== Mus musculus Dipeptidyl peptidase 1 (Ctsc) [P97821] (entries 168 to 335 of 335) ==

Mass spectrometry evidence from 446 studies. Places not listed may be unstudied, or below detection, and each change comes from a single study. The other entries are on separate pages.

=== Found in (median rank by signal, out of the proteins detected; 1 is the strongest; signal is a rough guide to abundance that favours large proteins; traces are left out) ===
* diaphragm | no. 3100 of 6100 (1 study)
* left atrium | no. 3000 of 5500 (1 study)
* kidney glomerulus | no. 3800 of 8800 (1 study)
* Th17 cells | no. 2800 of 4600 (2 studies, 1600 to 3900)
* dorsal root ganglion | no. 3700 of 7900 (3 studies, 3000 to 3700)
* glomerulus | no. 3600 of 7200 (2 studies, 2400 to 4700)
* Hoxb8-derived neutrophils | no. 2700 of 3900 (1 study)
* Hoxb8 progenitor cells | no. 3000 of 4800 (1 study)
* Th2 cells | no. 3700 of 7200 (2 studies, 2800 to 4700)
* neural retina | no. 3500 of 6200 (2 studies, 3400 to 3600)
* cortical neurons | no. 3700 of 6900 (1 study)
* pancreatic islets | no. 3400 of 5900 (3 studies, 3000 to 5000)
* thoracic aorta | no. 4100 of 7900 (1 study)
* spinal cord neural stem cells | no. 3400 of 5400 (1 study)
* cortical astrocytes | no. 3900 of 6500 (1 study)
* forebrain | no. 4300 of 7600 (1 study)
* lung fibroblasts | no. 4200 of 7100 (1 study)
* B16 cells | no. 3700 of 5600 (1 study)
* right atrium | no. 3800 of 5500 (1 study)
* testis | no. 4700 of 8400 (3 studies, 4100 to 4800)
* spermatogonia | no. 4400 of 7300 (1 study)
* fibroblasts | no. 4600 of 7900 (1 study)
* glomeruli | no. 5600 of 9700 (1 study)
* anterior presomitic mesoderm | no. 5100 of 7800 (1 study)
* somites | no. 5300 of 7800 (1 study)
* posterior presomitic mesoderm | no. 5300 of 7800 (1 study)

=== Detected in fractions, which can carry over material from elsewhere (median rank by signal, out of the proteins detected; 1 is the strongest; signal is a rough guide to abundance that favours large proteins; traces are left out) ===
* bone marrow-derived macrophages, extracellular vesicles | no. 32 of 830 (1 study)
* 8661 pancreatic cancer cells, culture medium | no. 60 of 2600 (1 study)
* bone marrow, membranes | no. 320 of 8500 (1 study)
* 9091 pancreatic cancer cells, culture medium | no. 220 of 2700 (1 study)
* bone marrow-derived macrophages, culture medium | no. 190 of 1200 (1 study)
* cancer-associated fibroblasts, culture medium | no. 410 of 3400 (1 study)
* gonadal white adipocytes, culture medium | no. 610 of 6900 (1 study)
* bone marrow, cytoplasm | no. 680 of 7300 (1 study)
* bone marrow neutrophils, neutrophil extracellular traps | no. 570 of 4600 (1 study)
* RAW264.7 cells, extracellular vesicles | no. 270 of 930 (1 study)
* liver, mitochondria | no. 480 of 2700 (1 study)
* astrocytes, culture medium | no. 630 of 3400 (1 study)
* dental epithelium, nucleus | no. 510 of 2000 (1 study)
* liver, cytoplasm | no. 970 of 6600 (1 study)
* pancreatic cancer cells, culture medium | no. 720 of 2800 (1 study)
* primary hepatocytes, culture medium | no. 810 of 2900 (1 study)

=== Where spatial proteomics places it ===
* lysosome | E14TG2a cells

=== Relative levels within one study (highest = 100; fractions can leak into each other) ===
* liver 100, kidney 42, brain 8
* lung 100, spleen 6, thymus 1
* morula 100, 8-cell embryo 98, blastocyst 88, 4-cell embryo 74, down to late 2-cell embryo 46
* cultured microglia 100, BV-2 cells 27, microglia 17
* paw skin 100, sciatic nerve 83, dorsal root ganglion 33
* fractions of 4T1 cells: motile vesicles 100, blebbisomes 11, 2800 g pellet 9, large extracellular vesicles 4, down to small extracellular vesicles 2

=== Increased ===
* day 17 vs day 15 — amniotic fluid of mouse fetuses — quantified only in day 17 (n=3)
* anti-IgM (40 h) vs naive — B cells purified from lymph nodes of adult C57BL/6 mice — 1.7x (n=3)
* blastocyst vs full-grown oocyte — blastocysts from C57BL/6J female x PWK/PhJ male mice, cultured in vitro from 8-cell embryos vs full-grown oocytes of C57BL/6J female mice — quantified only in Blastocyst (n=2)
* 5 days after Trypanosoma brucei brucei infection vs before infection, in control Black mice — blood plasma of C57BL/6 (Black) mice — 21x (n=4)
* 5 days after Trypanosoma brucei brucei infection vs before infection, in haptoglobin-knockout mice — blood plasma of haptoglobin-knockout mice — 9x (n=4)
* 12 days after Trypanosoma brucei brucei infection vs before infection, in control Black mice — blood plasma of C57BL/6 (Black) mice — 10x (n=3)
* 12 days after Trypanosoma brucei brucei infection vs before infection, in haptoglobin-knockout mice — blood plasma of haptoglobin-knockout mice — quantified only in Hp-/-, infected (n=3)
* adenine-induced chronic kidney disease vs control diet, both vehicle-treated — blood serum of adult male C57BL/6JCrl mice — 1.6x (n=5)
* M1 polarisation vs M0, wild-type macrophages — conditioned medium (secretome) of cultured wild-type mouse bone marrow-derived macrophages — 2.1x (n=4)
* chronic inflammation vs control, in CD11b-low precursors — Ly6C-high CD11b-low monocytes (homeostatic osteoclast precursors) sorted from bone marrow of mice — 2x (n=4)
* LPS vs vehicle — brains of adult mice — 2.9x (n=5)
* carbon black (162 µg, day 1) vs vehicle control — bronchoalveolar lavage fluid of mice after intratracheal instillation — 2.9x (n=3)
* mannose receptor knockout vs wild type, unchallenged — bronchoalveolar lavage fluid of mice — 2.2x
* APPPS1 transgenic vs non-transgenic — cerebrospinal fluid of old mice — 3.1x (n=8)
* DSS colitis day 10 vs healthy — decellularized extracellular matrix of colon from mice — 5.6x (n=5)
* CRM12 C. rodentium-attached cells (6 dpi) vs uninfected — EpCAM+ colonic epithelial cells sorted from distal colon of C57BL/6 mice — 1.4x (n=3)
* lysolecithin lesion at 7 dpi vs no injection — corpus callosum of mice — quantified only in 7 dpi (n=4)
* lysolecithin lesion at 14 dpi vs no injection — corpus callosum of mice — quantified only in 14 dpi (n=5)
* treated vs untreated — distal colon of mice — 2.2x (n=8)
* day 3 vs day 0 of reprogramming, wild-type — mouse embryonic fibroblasts and early iPSC colonies during reprogramming with Yamanaka factors — 2.3x (n=3)
* day 3 vs day 0 of reprogramming, CYLD-deficient — mouse embryonic fibroblasts and early iPSC colonies during reprogramming with Yamanaka factors — 2x (n=3)
* Dmxl1 and Dmxl2 double knockout vs control sgRNA — conditioned Opti-MEM medium (secretome) of doxycycline-induced Cas9 mouse embryonic fibroblasts — quantified only in Dmxl1/2 DKO (n=5)
* 2i + LIF medium vs serum + LIF medium — 46C mouse embryonic stem cells — 3.8x (n=2)
* 2'-fucosyllactose supplementation vs none, both on a high-fat diet — faeces of mice — 2.5x (n=9)
* medium from Atg7 knockout adipocytes vs medium from wild type adipocytes, both on high-fat diet — medium conditioned for 24 h by gonadal white adipose tissue adipocytes from high-fat-diet-fed mice — 1.8x (n=4)
* heterozygous Chchd10 mutant knock-in vs wild type — heart tissue of mice — 1.3x (n=4)
* Pam3CSK4 (100 ng/mL, 6 h) vs untreated — immortalized bone-marrow-derived macrophages from mice — 1.5x (n=3)
* Pam3CSK4 priming then transfected Kdo2-lipid A vs untreated — immortalized bone-marrow-derived macrophages from mice — 1.5x (n=3)
* unilateral ureteral obstruction vs sham operation — kidney of adult mice — quantified only in UUO (n=5)
* sepsis-associated acute kidney injury vs sepsis without kidney injury, both 24 h after LPS — kidney of adult male C57BL/6 mice — 2.9x (n=6)
* Pkd1nl/nl vs wild type — extracted fraction of kidneys from mice — quantified only in Pkd1 nl/nl (n=4)
* liver-specific Uox knockout vs control — kidney of mice with hepatocyte-specific Uox deletion and control mice — 2.6x (n=6)
* late 2-cell embryo vs late 1-cell embryo — mouse oocytes and preimplantation embryos — quantified only in late 2-cell (n=3)
* AML1-ETO-driven vs MLL-AF9-driven leukemia — leukemia stem cell-enriched GFP+Kit+ bone marrow cells from mice transplanted with LSK cells transduced with an oncogene — 4.9x (n=4)
* Apc/Smad4 intestinal cancer cachexia vs wild-type littermates, males — liver of C57BL/6N-background mice — 1.5x (n=2)
* SEKI melanoma xenograft cachexia vs tumour-free controls, females — liver of BALB/c nude mice — 1.9x (n=2)
* SEKI melanoma xenograft cachexia vs tumour-free controls, males — liver of BALB/c nude mice — 1.7x (n=2)
* Fbxl4 knockout vs wild type — liver of 1-year-old mice — 1.8x (n=3)
* hepatocyte Tsc1 knockout with RagA GTP vs wild type — livers of adult female mice after 24 h fasting — 1.6x (n=4)
* high-fat diet with ethanol in drinking water vs untreated — peptidisc membrane protein library from liver of mice — 4x (n=3)
* C26 tumour-bearing cachexia vs PBS control, both vehicle-treated — liver of adult male CD2F1 mice — 3.6x (n=4)
* Nedd4-2 conditional knockout vs control, both on vehicle food — lungs of adult mice with doxycycline-inducible Nedd4-2 deletion in lung epithelial cells and littermate controls — 1.7x (n=8)
* bleomycin vs saline, in Vcan heterozygous mice — lung tissue of mice — 2x (n=3)
* Ba-EVs (periodontitis model) vs control EVs — extracellular vesicles from mouse macrophage cultures — 2x (n=3)
* LPS (100 ng/ml, 24 h) vs untrained — macrophages differentiated in culture from mouse Hoxb8 progenitors with M-CSF — 1.7x (n=4)
* poly(I:C) (10 µg/ml, 24 h) vs untrained — macrophages differentiated in culture from mouse Hoxb8 progenitors with M-CSF — 1.7x (n=4)
* DNP stimulation vs unstimulated — secreted proteins from cultured mouse mast cells — 9.8x (n=3)
* IL-4 vs untreated — cultured primary mouse mast cells — 2.2x (n=4)
* IgE and IL-4 vs untreated — cultured primary mouse mast cells — 2.3x (n=4)
* IgE and IL-33 vs untreated — cultured primary mouse mast cells — 1.5x (n=4)
* IL-4 and IL-33 vs untreated — cultured primary mouse mast cells — 3.5x (n=4)
* IgE, IL-4 and IL-33 vs untreated — cultured primary mouse mast cells — 4.3x (n=4)
* cerulein-induced acute pancreatitis vs sham — pancreas of mice — 1.8x (n=6)
* beta-cell Vps41 knockout vs floxed control — pancreatic islets of female mice — 1.8x (n=3)
* treated vs untreated — proximal colon of mice — 2.2x (n=8)
* IFN-γ activation vs resting — phagosomes isolated from RAW264.7 mouse macrophages — 17x (n=3)
* spared nerve injury vs sham surgery, 14 days after — sciatic nerve of 4-week-old male mice — 2x (n=6)
* imiquimod with vehicle gel vs vehicle gel only — back skin of adult mice — 3.3x (n=6)
* early pachytene vs zygotene spermatocytes — sorted male germ cells from mouse testis — 4.4x (n=3)
* 4 weeks vs 1 week of age — spleen of C57BL/6J mice — 1.7x (n=10)
* fluvastatin pre-treatment vs none, both LPS + IL-4 in cholesterol-free medium — splenic B cells from adult C57BL/6J mice — 1.5x (n=4)
* smooth muscle-specific LRP1 knockout vs wild type — superior mesenteric artery of 14-week-old mice — quantified only in LRP1 knockout (n=4)

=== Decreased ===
* trametinib plus nintedanib (3 days) vs untreated — secreted proteins in concentrated culture supernatant of mouse 9091 pancreatic cancer cells — 4.9x (n=3)
* trametinib plus nintedanib (7 days) vs untreated — secreted proteins in concentrated culture supernatant of mouse 9091 pancreatic cancer cells — 4.1x (n=3)
* TLR9 ligand added vs none, in wild-type B cells stimulated with anti-IgM and anti-CD40 — splenic CD23+ B cells from mice, purified and stimulated in vitro — 1.4x (n=4)
* 4 weeks vs 1 week of age — brain of C57BL/6J mice — 2.4x (n=9)
* FOXK1 overexpression vs empty vector, both activated with CD3/CD28 for 48 h — primary CD4+ T cells from mice transduced with a Foxk1 vector vs primary CD4+ T cells from mice transduced with an empty vector — 1.6x (n=4)
* CD3/CD28 activation for 48 h vs non-stimulated, empty vector — primary CD4+ T cells from mice transduced with an empty vector — 1.6x (n=4)
* CD3/CD28 stimulation for 48 h vs not stimulated, Foxk1 knockout — CD8+ T cells from wild-type mice — 4.5x (n=4)
* pexidartinib (PLX3397) microglia depletion vs untreated control — cerebrospinal fluid of 3-month-old C57BL/6J mice — 3.1x (n=9)
* oxaliplatin (50 uM, 48 h) vs vehicle — cultured dorsal root ganglion explants of adult wild-type mice — 1.6x (n=4)
* oxaliplatin (25 uM, 48 h) vs vehicle — cultured dorsal root ganglion explants of adult wild-type mice — 1.7x (n=4)
* 24 h of epiblast-like cell induction vs untreated — mouse embryonic stem cells (E14TG2a) differentiated towards epiblast-like cells — 3.2x (n=4)
* 48 h of epiblast-like cell induction vs untreated — mouse embryonic stem cells (E14TG2a) differentiated towards epiblast-like cells — 4.1x (n=4)
* 72 h of epiblast-like cell induction vs untreated — mouse embryonic stem cells (E14TG2a) differentiated towards epiblast-like cells — 2.1x (n=4)
* serum/LIF steady state vs 2iL ground state — mouse E14Tg2a embryonic stem cells — quantified only in 2iL ground state (n=3)
* 2iL to serum/LIF for 1 day vs 2iL — mouse E14Tg2a embryonic stem cells — quantified only in 2iL ground state (n=3)
* 2iL to serum/LIF for 3 days vs 2iL — mouse E14Tg2a embryonic stem cells — quantified only in 2iL ground state (n=3)
* 2iL to serum/LIF for 7 days vs 2iL — mouse E14Tg2a embryonic stem cells — quantified only in 2iL ground state (n=3)
* 96 h vs 0 h — mouse embryonic stem cell-derived gastruloids — quantified only in 0 h (n=3)
* 120 h vs 0 h — mouse embryonic stem cell-derived gastruloids — quantified only in 0 h (n=3)
* Borcs7 knockout vs vector control — Hoxb8-derived mouse macrophages — 1.6x (n=8)
* DEN-induced tumor vs saline-treated liver — mitochondria isolated from liver of adult C3H/HeJ mice — 2.1x (n=8)
* CGI-58 ASO vs control ASO, both on CDAHFD — liver of mice fed a choline-deficient, L-amino acid-defined, high-fat diet — 1.6x (n=6)
* HPRT1 DsiRNA lipid nanoparticles vs no lipid nanoparticles, LDLR knockout — liver of mice — 1.9x (n=3)
* high-fat diet vs normal chow diet — liver of adult male C57BL/6J mice — 2.2x (n=2)
* 450 mOsm/l medium vs 350 mOsm/l control, both at 37 °C — quiescent primary lung fibroblasts from mice, grown to confluence in culture — 1.4x (n=2)
* BB94 vs DMSO — conditioned medium of cultured pancreatic cancer cells derived from KPCP mouse tumors — 1.7x (n=3)
* 24 h 2D culture of primary hepatocytes vs whole liver — primary hepatocytes isolated from liver of adult male C57BL/6NTac mice and 2D-cultured vs liver of adult male C57BL/6NTac mice — 1.8x (n=8)
* hormone pellet (8 weeks) vs untreated — prostate tissue of mice — 7.5x (n=7)
* zileuton vs vehicle gel, both with imiquimod — back skin of adult mice — 1.5x (n=6)
* zygotene vs leptotene spermatocytes — sorted male germ cells from mouse testis — 7x (n=3)
* activated (CD11a-positive) vs control (CD11a-negative) CD4+ T cells, in wild-type mice — flow-sorted splenic CD4+ T cells from Plasmodium chabaudi-infected mice at day 6 of infection — 1.6x (n=3)
* high-fat diet vs control diet — subcutaneous white adipose tissue of adult male C57BL/6 mice — 2.2x (n=6)
* proximal tubule megalin deletion vs Cre-negative control, before cardiac arrest and CPR — 24 h urine collections from adult LRP2(fl/fl);apoE-Cre mice — 2.9x (n=2)

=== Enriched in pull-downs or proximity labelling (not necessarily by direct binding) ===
* LysoTag lysosome IP vs mock IP, wild-type VPS35 — anti-HA pull-downs from immortalized mouse embryonic fibroblasts — quantified only in WT lysosome IP (n=6)
* LysoTag lysosome IP vs mock IP, VPS35 D620N — anti-HA pull-downs from immortalized mouse embryonic fibroblasts — quantified only in D620N lysosome IP (n=6)
* LysoTag lysosome IP vs mock IP — anti-HA pull-downs from homozygous VPS35 D620N knock-in mouse embryonic fibroblasts — quantified only in DMSO lysosome IP (n=6)
* TMEM192-3xHA Lyso-IP vs TMEM192-2xFlag control IP — lysosomal immunoprecipitates from doxycycline-inducible Cas9 mouse embryonic fibroblasts expressing TMEM192 tags — 9.6x (n=4)
* HRP-coated bead phagosome labeling vs BSA-coated bead (no HRP) control — phagosome lumen proximity-labeling pull-downs from immortalized mouse bone marrow-derived macrophages — quantified only in HRP bead (n=3)
* HRP-coated E. coli phagosome labeling vs unlabeled E. coli control — phagosome lumen proximity-labeling pull-downs from immortalized mouse bone marrow-derived macrophages — quantified only in HRP E. coli (n=3)
* hydroxylamine-treated vs no-hydroxylamine control, LPS-stimulated cells — acyl-biotin exchange pull-downs from immortalized mouse bone marrow-derived macrophages — quantified only in LPS HA+ (n=3)
* LysoTag (L+) lysosome IP vs control (L-) IP — lysosome immunoprecipitates from liver of adult mice — 200x (n=3)
* biotin added vs no biotin, after yeast cell uptake — streptavidin pull-downs from mouse MuTuDC dendritic cells expressing TurboID-IRAP — quantified only in with biotin (n=4)

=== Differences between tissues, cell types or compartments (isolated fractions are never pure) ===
* MoVes vs small EVs — extracellular vesicles from mouse 4T1 breast cancer cells — 45x higher (n=3)
* MoVes vs large EVs — extracellular vesicles from mouse 4T1 breast cancer cells — 24x higher (n=3)
* CD11b-high vs CD11b-low precursors, both from control mice — Mus musculus bone marrow monocytes — 1.7x higher (n=4)
* brain capillary fraction vs whole brain lysate — Mus musculus — 6.4x higher (n=4)
* isolated brain endothelial cells vs full brain tissue — Mus musculus — quantified only in Brain endothelial cells (n=4)
* cTECs vs mTECs — Mus musculus — 2.5x lower (n=3)
* distal vs proximal colon epithelium — Mus musculus — 1.6x higher (n=4)
* dorsal spinal cord vs dorsal root ganglia — Mus musculus — quantified only in DRG (n=6)
* lobule layer 8 vs lobule layer 1 — hepatocytes sorted by CD73 and E-cadherin from mouse liver — 2.6x higher (n=5)
* liver vs brain — Mus musculus — 13x higher (n=2)
* lung vs kidney — Mus musculus — quantified only in lung (n=3)
* sorted mast cells vs total peritoneal exudate cells — Mus musculus — 2.7x lower (n=6)
* preCFU-E vs preMegE, both wild type — Mus musculus — 2.1x lower (n=3)
* epithelial cell-enriched fraction vs whole jejunum tissue — Mus musculus — 1.8x higher (n=9)
* thymus vs spleen — Mus musculus — 4.8x lower (n=3)